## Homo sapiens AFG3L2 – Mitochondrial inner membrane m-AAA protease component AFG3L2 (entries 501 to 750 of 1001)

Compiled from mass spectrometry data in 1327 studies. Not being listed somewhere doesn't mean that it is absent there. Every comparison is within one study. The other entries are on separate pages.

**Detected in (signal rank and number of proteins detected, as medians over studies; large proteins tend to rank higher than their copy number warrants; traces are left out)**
small airway [#1000 of 2600 (1 study)]
pelvis bone marrow [#1500 of 5500 (1 study)]
HEK293T cells [#1500 of 5500 (40 studies, middle half 1100 to 2000)]
B cells [#1100 of 2900 (3 studies, 290 to 1600)]
A431/CCKBR cells [#1200 of 3500 (1 study)]
MO3.13 cells [#1000 of 2400 (2 studies, 700 to 1300)]
3D bone model [#1200 of 3300 (1 study)]
skin [#1200 of 3600 (8 studies, middle half 1100 to 1800)]
type 2 skeletal muscle fibers [#900 of 1900 (1 study)]
A549 cells (Homo sapiens with Influenza A virus) [#1700 of 7100 (4 studies, 290 to 2600)]
memory T cells [#1500 of 5500 (1 study)]
naive B cells [#1200 of 3300 (2 studies)]
keratinocytes [#1300 of 4100 (6 studies, 880 to 1600)]
proximal colon [#820 of 1600 (1 study)]
cholangiocytes [#1800 of 7500 (1 study)]
pelvis [#1500 of 5400 (1 study)]
HCT-15 cells [#1600 of 5900 (2 studies, 780 to 2400)]
brain organoids (Homo sapiens with Oropouche virus) [#1500 of 5200 (1 study)]
HFFF-TERT fibroblasts [#1800 of 6900 (2 studies, 1200 to 2300)]
meninges [#1200 of 3100 (1 study)]
BE(2)-C cells [#1800 of 7400 (1 study)]
HaCaT cells [#1600 of 5800 (5 studies, 1200 to 2200)]
monocyte-derived macrophages [#1400 of 4300 (9 studies, middle half 830 to 1600)]
brain microvascular endothelial cells [#1500 of 4900 (5 studies, 1200 to 2100)]
paraganglioma [#1300 of 3500 (1 study)]
sensorimotor cortex [#1200 of 3200 (1 study)]
lung adenocarcinoma cells [#1800 of 7100 (2 studies, 660 to 3000)]
Patu-T cells [#1100 of 2800 (1 study)]
lung tumor [#1500 of 4700 (5 studies, 1300 to 2400)]
neurons [#1600 of 5800 (1 study)]
epithelium overlying fibroblastic foci [#1100 of 2500 (1 study)]
iPSC-derived cardiomyocyte differentiation culture [#1400 of 4400 (1 study)]
RMG-1 cells [#1100 of 2500 (1 study)]
neural progenitor cells [#1800 of 6500 (4 studies, 1400 to 2100)]
luminal progenitor cells [#1700 of 5800 (1 study)]
CD8+ CAR-T cells [#1700 of 6400 (1 study)]
breast [#1700 of 5900 (3 studies, 610 to 1900)]
ChiPS4 cells [#1400 of 3900 (1 study)]
SK-MEL-147 cells [#1900 of 8000 (1 study)]
endothelial cells [#1100 of 2700 (2 studies, 650 to 1600)]
monocytes (Homo sapiens with Zika virus) [#1200 of 2800 (1 study)]
distal colon [#870 of 1600 (1 study)]
bronchoalveolar lavage fluid [#1500 of 4600 (1 study)]
platelets [#1300 of 3500 (5 studies, 1200 to 1400)]
BxPC-3 cells [#1300 of 3300 (3 studies)]
microglia [#1900 of 7200 (1 study)]
T47D cells [#1500 of 4700 (6 studies, 770 to 2000)]
NT2-D1 cells [#1600 of 4800 (1 study)]
foreskin fibroblasts [#1200 of 3000 (3 studies, 650 to 1500)]
SK-N-BE(2) cells (Homo sapiens with Human alphaherpesvirus 3) [#1700 of 5600 (1 study)]
macrophages [#1400 of 3600 (2 studies, 1300 to 1500)]
CaOV3 cells [#1600 of 5000 (1 study)]
HMC3 cells [#2000 of 8100 (2 studies, 1500 to 2500)]
H4 cells [#1600 of 5100 (1 study)]
SCC-25 cells [#1300 of 3300 (1 study)]
trigeminal ganglion [#1100 of 2300 (1 study)]
CuFi-5 cells [#1400 of 3700 (1 study)]
ES-2 cells [#1600 of 4800 (1 study)]
CHP-212 cells [#1000 of 1900 (1 study)]
iPSC-derived podocytes [#1300 of 3400 (1 study)]
endothelial colony forming cells [#2100 of 8300 (1 study)]
brainstem organoids [#1300 of 3000 (1 study)]
exocrine pancreas parenchyma [#1100 of 2500 (1 study)]
N/TERT keratinocytes [#1600 of 4700 (1 study)]
NCI-H1975 cells [#1700 of 5500 (2 studies, 1600 to 1700)]
hESC-derived organoids [#1900 of 7200 (1 study)]
HUVEC-CS cells [#1800 of 5900 (1 study)]
middle temporal gyrus [#1300 of 3200 (1 study)]
A1847 cells [#1500 of 4400 (1 study)]
gingival fibroblasts (Homo sapiens with Human alphaherpesvirus 1) [#1700 of 5200 (1 study)]
Panc-1 cells [#1900 of 6600 (5 studies, 820 to 2300)]
RPE1 cells [#1400 of 3800 (4 studies, 1300 to 2600)]
JHOC-5 cells [#1900 of 6900 (2 studies, 1800 to 2100)]
cerebellar cortex [#900 of 1500 (1 study)]
iPSC-derived endothelial cells [#1900 of 6700 (1 study)]
H1299 cells [#2000 of 7300 (3 studies, 850 to 2500)]
vertebra [#1800 of 5700 (1 study)]
prostate tumor orthograft (Homo sapiens with Mus musculus) [#1300 of 3000 (1 study)]
WM-266-4 cells [#1200 of 2500 (1 study)]
skull bone marrow [#1600 of 4300 (1 study)]
trophoblast stem cells [#1700 of 5200 (2 studies, 1300 to 2100)]
intermediate monocytes [#1500 of 4100 (1 study)]
melanoma [#2000 of 7300 (3 studies, 730 to 4400)]
OPM-2 cells [#2100 of 8100 (1 study)]
organotypic epidermis [#1900 of 6700 (1 study)]
HK-2 cells [#1600 of 4600 (2 studies, 950 to 2300)]
bronchial epithelial cells [#1600 of 4600 (2 studies, 1200 to 2000)]
THP-1 cells (Homo sapiens with Mycobacterium marinum) [#1300 of 3100 (1 study)]
mesenchymal stem cells [#1700 of 4800 (4 studies, 1400 to 1900)]
neural stem cell spheroids [#1200 of 2600 (1 study)]
bone marrow mesenchymal stromal cells [#1700 of 4800 (2 studies, 1500 to 1800)]
podocytes [#1300 of 2900 (1 study)]
double-positive cells [#1800 of 5800 (1 study)]
metastatic tumor [#1100 of 2100 (1 study)]
LNCaP-abl cells [#1100 of 1900 (1 study)]
synovial fibroblasts [#1900 of 6000 (1 study)]
duodenum [#940 of 1500 (1 study)]
NBL-S cells [#1500 of 3900 (1 study)]
liver endothelial cells [#2200 of 8400 (1 study)]
placental villi (Homo sapiens with Zika virus) [#1400 of 3200 (1 study)]
HFF cells infected with parasites (Toxoplasma gondii with Homo sapiens) [#1600 of 4000 (1 study)]
lung [#1700 of 4700 (7 studies, 760 to 3100)]
HGEK-16 gingival keratinocytes [#1400 of 3100 (1 study)]
olfactory bulb [#1400 of 3000 (2 studies, 980 to 1800)]
1411H cells [#1100 of 2100 (1 study)]
cytotrophoblast progenitor cells [#1300 of 2900 (1 study)]
KGN cells [#1700 of 4600 (2 studies)]
bronchial epithelial cells (Homo sapiens with Severe acute respiratory syndrome coronavirus 2) [#1800 of 5400 (1 study)]
lung endothelial cells [#2300 of 8500 (1 study)]
HGEK-16 gingival keratinocytes (Homo sapiens with Aggregatibacter actinomycetemcomitans) [#1400 of 3300 (1 study)]
HT-1080 cells [#1800 of 5000 (5 studies, 570 to 2200)]
gastric tumor stroma [#990 of 1500 (1 study)]
dermal fibroblasts [#1900 of 5700 (9 studies, middle half 1700 to 2000)]
frontal lobe [#1400 of 3000 (1 study)]
placental villi [#1400 of 3200 (1 study)]
brain endothelial cells [#2300 of 8500 (1 study)]
patient-derived glioblastoma cells [#1600 of 4100 (1 study)]
143B cells [#1700 of 4500 (1 study)]
blood outgrowth endothelial cells [#2300 of 8300 (1 study)]
TIG-3 cells [#2100 of 6700 (1 study)]
PC-3 and PC-3M cells [#1300 of 2600 (1 study)]
HCC1937 cells [#1600 of 4100 (1 study)]
SK-N-SH cells [#1500 of 3300 (1 study)]
mitral valve [#1400 of 3000 (1 study)]
HGEK-16 gingival keratinocytes (Homo sapiens with Aggregatibacter aphrophilus with Aggregatibacter actinomycetemcomitans) [#1500 of 3300 (1 study)]
iPSC-derived midbrain progenitor cells [#2100 of 6700 (1 study)]
A375R cells [#1900 of 5600 (1 study)]
MUTZ-3 cells [#1700 of 4200 (1 study)]
CD3+ T cells [#1400 of 3100 (1 study)]
PL45 cells [#1300 of 2500 (1 study)]
AML blasts [#2000 of 5800 (2 studies, 1200 to 2800)]
glioblastoma stem cells [#1400 of 2900 (2 studies, 690 to 2100)]
HPAF-II cells [#1800 of 4900 (1 study)]
H441 cells [#2200 of 7600 (3 studies, 1700 to 3200)]
QBI-293 cells [#2200 of 7000 (1 study)]
HUVEC [#2100 of 6500 (5 studies, 1100 to 2300)]
colorectal tumor [#1600 of 4000 (5 studies, 1200 to 2000)]
kidney endothelial cells [#2400 of 8500 (1 study)]
aortic endothelial cells [#2400 of 8600 (1 study)]
cardiac endothelial cells [#2400 of 8400 (1 study)]
SK-MEL-239 cells [#1800 of 4700 (1 study)]
OMM2.5 cells [#1500 of 3400 (1 study)]
blood neutrophils [#1700 of 4300 (5 studies, 1600 to 2600)]
HGEK-16 gingival keratinocytes (Homo sapiens with Aggregatibacter aphrophilus) [#1500 of 3300 (1 study)]
HEL cells [#2000 of 5500 (1 study)]
Huh7 xenograft tumor (Homo sapiens with Mus musculus) [#1800 of 4400 (1 study)]
triple-negative breast cancer cells [#1300 of 2300 (1 study)]
skin organoid epidermis [#2200 of 7100 (1 study)]
epidermis [#1300 of 2400 (2 studies, 1300 to 1400)]
AGS cells [#2000 of 5300 (3 studies, 1400 to 2800)]
neuroepithelial stem cells [#1500 of 3200 (1 study)]
lentoid bodies [#2500 of 8700 (1 study)]
OE33 cells [#1800 of 4600 (2 studies, 1700 to 1900)]
HSC-6 cells [#1500 of 3200 (1 study)]
Caki-1 cells [#1400 of 2800 (2 studies, 1300 to 1500)]
conventional CD4+ T cells [#1500 of 3000 (1 study)]
glioblastoma tumor [#1500 of 3100 (1 study)]
visceral adipose tissue [#1400 of 2500 (1 study)]
cortical plate [#1400 of 2600 (1 study)]
skin fibroblasts [#1800 of 4300 (8 studies, middle half 1600 to 2200)]
choroid plexus organoids [#2200 of 6300 (1 study)]
NCI-H838 cells [#1500 of 3100 (1 study)]
diffuse intrinsic pontine glioma cells [#1700 of 3800 (1 study)]
A549 cells (Homo sapiens with Severe acute respiratory syndrome coronavirus 2) [#1800 of 4100 (4 studies, 600 to 2400)]
induced regulatory T cells [#1600 of 3500 (1 study)]
HaCaT cells (Homo sapiens with Human alphaherpesvirus 1) [#2100 of 5800 (1 study)]
Huh-7 Lunet cells [#1400 of 2700 (1 study)]
C-28/I2 cells [#1700 of 3800 (1 study)]
bronchial epithelial cells (Homo sapiens with Severe acute respiratory syndrome-related coronavirus) [#2100 of 5400 (1 study)]
SK-N-SH cells (Homo sapiens with Japanese encephalitis virus) [#1600 of 3200 (1 study)]
cortical neurons [#1300 of 2200 (1 study)]
tonsil [#2000 of 5000 (1 study)]
umbilical cord blood [#1300 of 2200 (1 study)]
lung microvascular endothelial cells [#1900 of 4600 (1 study)]
olfactory mucosa [#1600 of 3300 (1 study)]
high-grade glioma [#1700 of 3500 (2 studies, 1300 to 2100)]
SK-N-SH cells (Homo sapiens with West Nile virus) [#1600 of 3200 (1 study)]
myotubes [#1700 of 3700 (2 studies, 1300 to 2100)]
HBEC3-KT cells [#1900 of 4600 (1 study)]
Huh7 cells (Homo sapiens with Dengue virus) [#1200 of 1800 (1 study)]
pancreatic stellate cells [#1900 of 4200 (1 study)]
pancreatic ductal adenocarcinoma xenograft (Homo sapiens with Mus musculus) [#1500 of 2800 (1 study)]
BT40 cells [#2000 of 4600 (1 study)]
amniotic fluid cells [#1400 of 2200 (2 studies, 1100 to 1600)]
CD8+ T cells [#1500 of 2600 (3 studies, 1100 to 1600)]
SNU-387 cells [#2300 of 6300 (2 studies, 1500 to 3100)]
air-liquid interface bronchial epithelial cultures (Homo sapiens with Rhinovirus C) [#1300 of 1900 (1 study)]
pluripotent stem cell-derived neurons [#1900 of 4100 (1 study)]
LGG275 astrocytoma cells [#2100 of 5300 (1 study)]
MDA-MB-415 cells [#1900 of 4000 (1 study)]
Huh7 cells (Homo sapiens with Zika virus) [#1300 of 1800 (1 study)]
786-O cells [#1400 of 2200 (1 study)]
activated CD4+ T cells [#1800 of 3400 (1 study)]
regulatory T cells [#1700 of 3100 (1 study)]
WPMY-1 cells [#1700 of 3100 (1 study)]
NLF cells [#1800 of 3600 (1 study)]
skeletal muscle myotubes [#1800 of 3400 (2 studies, 1500 to 2100)]
hepatocyte-like cells [#1700 of 3300 (1 study)]
coronary artery endothelial cells [#1900 of 3900 (2 studies, 1600 to 2200)]
Tig120 fibroblasts [#1800 of 3500 (1 study)]
kidney organoids [#2000 of 4200 (1 study)]
esophageal epithelium [#1500 of 2500 (1 study)]
Flp-In T-REx 293 cells [#2800 of 8300 (1 study)]
cardiac fibroblasts [#1900 of 3900 (1 study)]
internal thoracic artery endothelial cells [#1700 of 3000 (1 study)]
HPDE cells [#1600 of 2500 (1 study)]
ECRF24 cells [#1800 of 3300 (1 study)]
sonicate fluid [#1600 of 2700 (1 study)]
oral squamous cell carcinoma [#2100 of 4600 (1 study)]
monocytes [#1700 of 2900 (4 studies, 1000 to 2000)]
H226 cells [#1800 of 3100 (1 study)]
Expi293F cells [#1900 of 3400 (1 study)]
SUIT-2 cells [#1600 of 2500 (1 study)]
hematopoietic stem cells [#1900 of 3500 (1 study)]
ventricular zone [#1600 of 2600 (1 study)]
cartilage chondrocytes [#1800 of 3100 (1 study)]
thymus [#1800 of 3100 (1 study)]
intracellular in epithelial cells (Pseudomonas aeruginosa with Homo sapiens) [#2100 of 4200 (1 study)]
BJ-5ta cells [#2600 of 6400 (1 study)]
melanoma tumor [#1700 of 2700 (1 study)]
ACHN cells [#2000 of 3400 (1 study)]
aortic valve [#2100 of 3800 (1 study)]
HEK293A cells [#2300 of 4400 (1 study)]
mature monocyte-derived dendritic cells (Homo sapiens with human herpesvirus 1) [#2100 of 3800 (1 study)]
BeWo b30 cells [#2200 of 4000 (1 study)]
sputum [#1800 of 2600 (1 study)]
myoblasts (Homo sapiens with Zika virus) [#2000 of 3300 (1 study)]
urinary bladder [#2400 of 4600 (1 study)]
hepatic progenitor cells [#2100 of 3400 (1 study)]
IMR-90 cells [#3100 of 7500 (1 study)]
A549 cells (Homo sapiens with Influenza B virus) [#2600 of 5300 (1 study)]
mature monocyte-derived dendritic cells (Homo sapiens with human herpesvirus 2) [#2200 of 3800 (1 study)]
IMR-32 cells [#2000 of 3200 (1 study)]
monocyte-derived mature dendritic cells (Homo sapiens with Human alphaherpesvirus 1) [#2300 of 3900 (1 study)]
Caki-2 cells [#2100 of 3300 (1 study)]
dorsolateral prefrontal cortex [#2000 of 2800 (1 study)]
lymphoma cell lines [#3500 of 9100 (1 study)]
neuroblastoma cells [#2300 of 3800 (1 study)]
rectal cancer [#2400 of 4000 (1 study)]
monocyte-derived mature dendritic cells [#2300 of 3900 (1 study)]
low-density neutrophils [#2100 of 3100 (1 study)]
myoblasts [#2200 of 3400 (1 study)]
cultured adipocytes [#3000 of 6000 (1 study)]
SK-N-BE(2)-C cells [#2600 of 4700 (1 study)]
blood [#2300 of 3400 (1 study)]
subcutaneous adipose tissue [#2500 of 3900 (3 studies, 1500 to 2600)]
SQ20B cells [#2200 of 3200 (1 study)]
RCC4 cells [#3100 of 6300 (1 study)]
mammary xenograft tumor (Homo sapiens with Mus musculus) [#3600 of 8100 (1 study)]
mature monocyte-derived dendritic cells [#2400 of 3800 (1 study)]